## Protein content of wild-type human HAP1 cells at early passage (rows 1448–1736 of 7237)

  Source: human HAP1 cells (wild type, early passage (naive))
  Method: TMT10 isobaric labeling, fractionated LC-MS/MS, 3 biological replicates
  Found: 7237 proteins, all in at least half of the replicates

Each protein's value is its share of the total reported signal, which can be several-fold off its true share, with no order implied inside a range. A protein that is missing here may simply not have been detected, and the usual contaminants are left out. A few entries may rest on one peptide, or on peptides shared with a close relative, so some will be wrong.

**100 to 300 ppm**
Symbol	Accession	Name
AACS	Q86V21	Acetoacetyl-CoA synthetase
AATF	Q9NY61	Protein AATF
ABCF3	Q9NUQ8	ATP-binding cassette sub-family F member 3
ACADVL	P49748	Very long-chain specific acyl-CoA dehydrogenase, mitochondrial
ACBD3	Q9H3P7	Golgi resident protein GCP60
ADD1	P35611	Alpha-adducin
ADK	P55263	Adenosine kinase
AFG2A	Q8NB90	ATPase family gene 2 protein homolog A
AGK	Q53H12	Acylglycerol kinase, mitochondrial
AKAP13	Q12802	A-kinase anchor protein 13
AKR1A1	P14550	Aldo-keto reductase family 1 member A1
ALDH3A2	I3L1M4	Fatty aldehyde dehydrogenase
ALMS1	A0A087WTU9	Alstrom syndrome protein 1
ANAPC7	Q9UJX3	Anaphase-promoting complex subunit 7
AP1B1	Q10567	AP-1 complex subunit beta-1
AP2B1	A0A087X253	AP-2 complex subunit beta
APMAP	Q9HDC9	Adipocyte plasma membrane-associated protein
APPL1	Q9UKG1	DCC-interacting protein 13-alpha
ARHGAP1	Q07960	Rho GTPase-activating protein 1
ARHGEF12	Q9NZN5	Rho guanine nucleotide exchange factor 12
ARID3B	Q8IVW6	AT-rich interactive domain-containing protein 3B
AS3MT	A0A087WVD4	Arsenite methyltransferase
ASPH	Q12797	Aspartyl/asparaginyl beta-hydroxylase
ASPM	Q8IZT6	Abnormal spindle-like microcephaly-associated protein
ATL3	Q6DD88	Atlastin-3
ATP13A1	Q9HD20	Endoplasmic reticulum transmembrane helix translocase
BAZ2A	F8VU39	Bromodomain adjacent to zinc finger domain protein 2A
BCAT1	P54687	Branched-chain-amino-acid aminotransferase, cytosolic
BICD2	Q8TD16	Protein bicaudal D homolog 2
BRD2	A0A0G2JK44	Bromodomain-containing protein 2
BRD3	Q15059	Bromodomain-containing protein 3
C11orf98	E9PRG8	Uncharacterized protein C11orf98
C19orf53	Q9UNZ5	Leydig cell tumor 10 kDa protein homolog
C9orf78	Q9NZ63	Splicing factor C9orf78
CALU	O43852	Calumenin
CARS2	Q9HA77	Probable cysteine--tRNA ligase, mitochondrial
CASK	O14936	Peripheral plasma membrane protein CASK
CCDC58	C9JQ41	Coiled-coil domain-containing protein 58
CDC40	O60508	Pre-mRNA-processing factor 17
CDCA2	Q69YH5	Cell division cycle-associated protein 2
CDK4	P11802	Cyclin-dependent kinase 4
CDK5	Q00535	Cyclin-dependent kinase 5
CDK5RAP3	Q96JB5	CDK5 regulatory subunit-associated protein 3
CEP55	Q53EZ4	Centrosomal protein of 55 kDa
CERT1	Q9Y5P4	Ceramide transfer protein
CFL2	Q9Y281	Cofilin-2
CHAF1A	Q13111	Chromatin assembly factor 1 subunit A
CHD7	Q9P2D1	Chromodomain-helicase-DNA-binding protein 7
CHTOP	Q9Y3Y2	Chromatin target of PRMT1 protein
CLPTM1	O96005	Putative lipid scramblase CLPTM1
CLPX	O76031	ATP-dependent clpX-like chaperone, mitochondrial
CMBL	Q96DG6	Carboxymethylenebutenolidase homolog
CMSS1	Q9BQ75	Protein CMSS1
CORO1A	P31146	Coronin-1A
COTL1	Q14019	Coactosin-like protein
COX6C	P09669	Cytochrome c oxidase subunit 6C
CPT1A	P50416	Carnitine O-palmitoyltransferase 1, liver isoform
CTNNB1	B4DGU4	Catenin beta-1
CTPS2	Q9NRF8	CTP synthase 2
CTSD	P07339	Cathepsin D
CUL4A	Q13619	Cullin-4A
CYFIP1	Q7L576	Cytoplasmic FMR1-interacting protein 1
CYP51A1	Q16850	Lanosterol 14-alpha demethylase
DBN1	Q16643	Drebrin
DCUN1D5	Q9BTE7	DCN1-like protein 5
DDX39B	Q13838	Spliceosome RNA helicase DDX39B
DDX56	Q9NY93	Probable ATP-dependent RNA helicase DDX56
DENND4C	Q5VZ89	DENN domain-containing protein 4C
DHX8	Q14562	ATP-dependent RNA helicase DHX8
DIMT1	Q9UNQ2	Dimethyladenosine transferase
DLG3	Q92796	Disks large homolog 3
DNAAF5	Q86Y56	Dynein axonemal assembly factor 5
DNAJA3	Q96EY1	DnaJ homolog subfamily A member 3, mitochondrial
DPP9	Q86TI2	Dipeptidyl peptidase 9
E9PSI1	E9PSI1	Transmembrane 9 superfamily member
EARS2	H3BTB7	Probable glutamate--tRNA ligase, mitochondrial
EDF1	O60869	Endothelial differentiation-related factor 1
EEF1B2	P24534	Elongation factor 1-beta
EEF1E1	O43324	Eukaryotic translation elongation factor 1 epsilon-1
EIF2AK4	Q9P2K8	eIF-2-alpha kinase GCN2
EIF2B3	Q9NR50	Translation initiation factor eIF2B subunit gamma
EIF3M	Q7L2H7	Eukaryotic translation initiation factor 3 subunit M
ELP3	Q9H9T3	Elongator complex protein 3
ENSA	A6NMQ3	Alpha-endosulfine
EPHX1	P07099	Epoxide hydrolase 1
EXOC2	Q96KP1	Exocyst complex component 2
EXOC7	A0A0A0MSB8	Exocyst complex component 7
FADS2	O95864	Acyl-CoA 6-desaturase
FDPS	P14324	Farnesyl pyrophosphate synthase
FDXR	J3QQX3	NADPH:adrenodoxin oxidoreductase, mitochondrial
FECH	P22830	Ferrochelatase, mitochondrial
FERMT1	Q9BQL6	Fermitin family homolog 1
FKBP9	O95302	Peptidyl-prolyl cis-trans isomerase FKBP9
FN3K	Q9H479	Fructosamine-3-kinase
FOXK1	P85037	Forkhead box protein K1
FOXRED1	Q96CU9	FAD-dependent oxidoreductase domain-containing protein 1
FRYL	O94915	Protein furry homolog-like
FTO	Q9C0B1	Alpha-ketoglutarate-dependent dioxygenase FTO
FXR2	P51116	RNA-binding protein FXR2
GABARAPL2	P60520	Gamma-aminobutyric acid receptor-associated protein-like 2
GAK	O14976	Cyclin-G-associated kinase
GGH	Q92820	Gamma-glutamyl hydrolase
GLRX3	O76003	Glutaredoxin-3
GNA13	Q14344	Guanine nucleotide-binding protein subunit alpha-13
GNL1	P36915	Guanine nucleotide-binding protein-like 1
GOLIM4	F8W785	Golgi integral membrane protein 4
GOPC	Q9HD26	Golgi-associated PDZ and coiled-coil motif-containing protein
GPHN	Q9NQX3	Gephyrin
GPX7	Q96SL4	Glutathione peroxidase 7
GRIPAP1	Q4V328	GRIP1-associated protein 1
GTF2E2	P29084	Transcription initiation factor IIE subunit beta
H1-3	P16402	Histone H1.3
H2AX	P16104	Histone H2AX
HACD3	Q9P035	Very-long-chain (3R)-3-hydroxyacyl-CoA dehydratase 3
HDGFRP3	A0A024R216	Hepatoma-derived growth factor, related protein 3, isoform CRA_a
HEXB	P07686	Beta-hexosaminidase subunit beta
HIP1R	O75146	Huntingtin-interacting protein 1-related protein
HMGA1	P17096	High mobility group protein HMG-I/HMG-Y
HSD17B10	Q99714	3-hydroxyacyl-CoA dehydrogenase type-2
HSDL2	Q6YN16	Hydroxysteroid dehydrogenase-like protein 2
IDH3G	P51553	Isocitrate dehydrogenase [NAD] subunit gamma, mitochondrial
ILKAP	Q9H0C8	Integrin-linked kinase-associated serine/threonine phosphatase 2C
INPPL1	O15357	Phosphatidylinositol 3,4,5-trisphosphate 5-phosphatase 2
INTS2	J3KMZ7	Integrator complex subunit 2
IPO11	Q9UI26	Importin-11
ITPR3	Q14573	Inositol 1,4,5-trisphosphate-gated calcium channel ITPR3
KIAA1033	A0A087X256	WASH complex subunit 7
KIF5C	O60282	Kinesin heavy chain isoform 5C
KMT2A	Q03164	Histone-lysine N-methyltransferase 2A
LARP7	Q4G0J3	La-related protein 7
LSM14A	A0A140TA76	Protein LSM14 homolog A
MAP7	Q14244	Ensconsin
MAT2B	Q9NZL9	Methionine adenosyltransferase 2 subunit beta
MBD3	O95983	Methyl-CpG-binding domain protein 3
MCMBP	Q9BTE3	Mini-chromosome maintenance complex-binding protein
MED14	O60244	Mediator of RNA polymerase II transcription subunit 14
METAP2	F8VQZ7	Methionine aminopeptidase 2
MGA	Q8IWI9	MAX gene-associated protein
MLEC	Q14165	Malectin
MME	P08473	Neprilysin
MRPL1	Q9BYD6	Large ribosomal subunit protein uL1m
MRPS22	G5E9V5	28S ribosomal protein S22, mitochondrial
MTAP	J3QSB7	Purine nucleoside phosphorylase
MTHFS	P49914	5-formyltetrahydrofolate cyclo-ligase
NAA25	Q14CX7	N-alpha-acetyltransferase 25, NatB auxiliary subunit
NAPG	Q99747	Gamma-soluble NSF attachment protein
NAV1	Q8NEY1	Neuron navigator 1
NBN	O60934	Nibrin
NCAPD3	P42695	Condensin-2 complex subunit D3
NCAPG2	Q86XI2	Condensin-2 complex subunit G2
NCBP3	Q53F19	Nuclear cap-binding protein subunit 3
NDUFV3	P56181	NADH dehydrogenase [ubiquinone] flavoprotein 3, mitochondrial
NEK9	Q8TD19	Serine/threonine-protein kinase Nek9
NHERF1	O14745	Na(+)/H(+) exchange regulatory cofactor NHE-RF1
NMD3	C9JA08	60S ribosomal export protein NMD3
NOL7	Q9UMY1	U3 small nucleolar RNA-associated protein NOL7
NOSIP	A0A075B6F9	Nitric oxide synthase-interacting protein
NPLOC4	Q8TAT6	Nuclear protein localization protein 4 homolog
NQO1	B4DLR8	NAD(P)H dehydrogenase [quinone] 1
NUP160	Q12769	Nuclear pore complex protein Nup160
NUP58	H7BYF2	Nucleoporin p58/p45
NXN	Q6DKJ4	Nucleoredoxin
P4HA2	O15460	Prolyl 4-hydroxylase subunit alpha-2
PAIP1	Q9H074	Polyadenylate-binding protein-interacting protein 1
PALS2	Q9NZW5	Protein PALS2
PANK4	Q9NVE7	4'-phosphopantetheine phosphatase
PAPSS2	O95340	Bifunctional 3'-phosphoadenosine 5'-phosphosulfate synthase 2
PCBP1	Q15365	Poly(rC)-binding protein 1
PCBP2	F8VZX2	Poly(rC)-binding protein 2
PCID2	Q5JVF3	PCI domain-containing protein 2
PCNP	Q8WW12	PEST proteolytic signal-containing nuclear protein
PDHX	O00330	Pyruvate dehydrogenase protein X component, mitochondrial
PDK3	Q15120	[Pyruvate dehydrogenase (acetyl-transferring)] kinase isozyme 3, mitochondrial
PDS5B	Q9NTI5	Sister chromatid cohesion protein PDS5 homolog B
PHKA1	P46020	Phosphorylase b kinase regulatory subunit alpha, skeletal muscle isoform
PHKA2	P46019	Phosphorylase b kinase regulatory subunit alpha, liver isoform
PICALM	H0YEH1	Phosphatidylinositol-binding clathrin assembly protein
PIR	O00625	Pirin
PLEKHA7	E9PKC0	Pleckstrin homology domain-containing family A member 7
PLPBP	O94903	Pyridoxal phosphate homeostasis protein
PMPCB	F8WEA6	Mitochondrial-processing peptidase subunit beta
POGZ	Q7Z3K3	Pogo transposable element with ZNF domain
POLDIP2	B4DEM9	Polymerase delta-interacting protein 2
POLR1E	Q9GZS1	DNA-directed RNA polymerase I subunit RPA49
PPFIA1	Q13136	Liprin-alpha-1
PPHLN1	F8W0Q9	Periphilin-1
PPIL1	Q9Y3C6	Peptidyl-prolyl cis-trans isomerase-like 1
PPIL4	Q8WUA2	Peptidyl-prolyl cis-trans isomerase-like 4
PPM1A	P35813	Protein phosphatase 1A
PPME1	Q9Y570	Protein phosphatase methylesterase 1
PPP1CA	P62136	Serine/threonine-protein phosphatase PP1-alpha catalytic subunit
PRCP	P42785	Lysosomal Pro-X carboxypeptidase
PRDX4	Q13162	Peroxiredoxin-4
PRKAR1A	P10644	cAMP-dependent protein kinase type I-alpha regulatory subunit
PRKCD	Q05655	Protein kinase C delta type
PRKCSH	K7ELL7	Glucosidase 2 subunit beta
PRODH	O43272	Proline dehydrogenase 1, mitochondrial
PRPF4	O43172	U4/U6 small nuclear ribonucleoprotein Prp4
PRPSAP2	O60256	Phosphoribosyl pyrophosphate synthase-associated protein 2
PSMB3	P49720	Proteasome subunit beta type-3
PSMB5	P28074	Proteasome subunit beta type-5
PSMB6	P28072	Proteasome subunit beta type-6
PSMD7	P51665	26S proteasome non-ATPase regulatory subunit 7
PSME2	A0A087X1Z3	Proteasome activator complex subunit 2
PTGES3	Q15185	Prostaglandin E synthase 3
PTK7	Q13308	Inactive tyrosine-protein kinase 7
PUM1	Q14671	Pumilio homolog 1
PYCR1	P32322	Pyrroline-5-carboxylate reductase 1, mitochondrial
RAE1	P78406	mRNA export factor RAE1
RAP1GDS1	P52306	Rap1 GTPase-GDP dissociation stimulator 1
RBM3	P98179	RNA-binding protein 3
RBM5	P52756	RNA-binding protein 5
RCOR1	Q9UKL0	REST corepressor 1
RELA	Q2TAM5	RELA protein
REPS1	Q96D71	RalBP1-associated Eps domain-containing protein 1
RFC2	P35250	Replication factor C subunit 2
RNF214	Q8ND24	RING finger protein 214
RPL27A	P46776	Large ribosomal subunit protein uL15
RPS12	P25398	Small ribosomal subunit protein eS12
RPS28	P62857	Small ribosomal subunit protein eS28
RPS6KA1	E9PGT3	Ribosomal protein S6 kinase
RRP1	P56182	Ribosomal RNA processing protein 1 homolog A
SCAF8	A0A0A0MT33	Protein SCAF8
SCP2	P22307	Sterol carrier protein 2
SCYL1	Q96KG9	N-terminal kinase-like protein
SDHB	P21912	Succinate dehydrogenase [ubiquinone] iron-sulfur subunit, mitochondrial
SEC11A	H0YNG3	Signal peptidase complex catalytic subunit SEC11
SEC22B	O75396	Vesicle-trafficking protein SEC22b
SEC23A	F5H365	Protein transport protein Sec23A
SEC23B	Q15437	Protein transport protein Sec23B
SEC24C	A0A0U1RR49	Protein transport protein Sec24C
SEPTIN7	Q16181	Septin-7
SLC27A2	O14975	Long-chain fatty acid transport protein 2
SLFN11	Q7Z7L1	Schlafen family member 11
SMARCAD1	Q9H4L7	SWI/SNF-related matrix-associated actin-dependent regulator of chromatin subfamily A containing DEAD/H box 1
SMC5	Q8IY18	Structural maintenance of chromosomes protein 5
SNTB2	Q13425	Beta-2-syntrophin
SNX1	Q13596	Sorting nexin-1
SNX4	O95219	Sorting nexin-4
SORBS3	O60504	Vinexin
SPAG5	Q96R06	Sperm-associated antigen 5
SPTLC2	O15270	Serine palmitoyltransferase 2
SRBD1	Q8N5C6	S1 RNA-binding domain-containing protein 1
SRP9	P49458	Signal recognition particle 9 kDa protein
SRPK1	Q96SB4	SRSF protein kinase 1
STT3B	Q8TCJ2	Dolichyl-diphosphooligosaccharide--protein glycosyltransferase subunit STT3B
STX5	Q13190	Syntaxin-5
SUGP1	Q8IWZ8	SURP and G-patch domain-containing protein 1
TARS2	Q9BW92	Threonine--tRNA ligase, mitochondrial
TASOR2	Q5VWN6	Protein TASOR 2
TBK1	Q9UHD2	Serine/threonine-protein kinase TBK1
TCAF1	Q9Y4C2	TRPM8 channel-associated factor 1
TCF25	Q9BQ70	Ribosome quality control complex subunit TCF25
TEX10	Q9NXF1	Testis-expressed protein 10
THOC3	Q96J01	THO complex subunit 3
TMEM33	P57088	Transmembrane protein 33
TOR1AIP1	Q5JTV8	Torsin-1A-interacting protein 1
TRA2A	Q13595	Transformer-2 protein homolog alpha
TRAPPC8	Q9Y2L5	Trafficking protein particle complex subunit 8
TRIP13	Q15645	Pachytene checkpoint protein 2 homolog
TRMT1L	Q7Z2T5	tRNA (guanine(27)-N(2))-dimethyltransferase
TSG101	Q99816	Tumor susceptibility gene 101 protein
TTC28	A0A087WW06	Tetratricopeptide repeat protein 28
TTC4	O95801	Tetratricopeptide repeat protein 4
TUBB	P07437	Tubulin beta chain
TWF2	Q6IBS0	Twinfilin-2
U2AF2	P26368	Splicing factor U2AF 65 kDa subunit
UBA3	Q8TBC4	NEDD8-activating enzyme E1 catalytic subunit
UBE2L3	P68036	Ubiquitin-conjugating enzyme E2 L3
UBE2M	P61081	NEDD8-conjugating enzyme Ubc12
UBE4B	O95155	Ubiquitin conjugation factor E4 B
UBL4A	P11441	Ubiquitin-like protein 4A
UCHL1	P09936	Ubiquitin carboxyl-terminal hydrolase isozyme L1
UPF2	Q9HAU5	Regulator of nonsense transcripts 2
USP22	Q9UPT9	Ubiquitin carboxyl-terminal hydrolase 22
UTP11	Q9Y3A2	Probable U3 small nucleolar RNA-associated protein 11
UTP25	Q68CQ4	U3 small nucleolar RNA-associated protein 25 homolog
VPS45	Q9NRW7	Vacuolar protein sorting-associated protein 45
WASL	O00401	Actin nucleation-promoting factor WASL
WDR36	Q8NI36	WD repeat-containing protein 36
WIZ	B9EGQ5	Protein Wiz
WRNIP1	Q96S55	ATPase WRNIP1
WTAP	Q15007	Pre-mRNA-splicing regulator WTAP
XPOT	O43592	Exportin-T
ZC3H14	Q6PJT7	Zinc finger CCCH domain-containing protein 14
ZMAT2	Q96NC0	Zinc finger matrin-type protein 2
ZMYND8	Q9ULU4	MYND-type zinc finger-containing chromatin reader ZMYND8
ZNF280C	Q8ND82	Zinc finger protein 280C
ZW10	O43264	Centromere/kinetochore protein zw10 homolog